Title: Zea mays LOC100191631 Beta-galactosidase

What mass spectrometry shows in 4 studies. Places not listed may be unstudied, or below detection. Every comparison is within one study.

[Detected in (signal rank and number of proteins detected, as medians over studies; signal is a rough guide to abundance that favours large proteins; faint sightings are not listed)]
leaf; #1100 of 1600 (2 studies, 980 to 1100)

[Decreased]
drought (10 days) vs well-watered, in inbred B73 — RuBisCO-depleted leaf extracts of maize inbred B73 — 2.8-fold (n=3)
PEG osmotic stress vs control in tolerant line — leaves of popcorn maize seedlings of the osmotic-tolerant inbred line 1824-2 — quantified only in Tolerant control (n=3)
PEG osmotic stress vs control in sensitive line — leaves of popcorn maize seedlings of the osmotic-sensitive inbred line 1877-3 — quantified only in Sensitive control (n=3)
low nitrogen (10% N) vs high nitrogen (100% N) — roots of popcorn inbred line P2 (high nitrogen use efficiency) at V6 stage — 2.3-fold (n=3)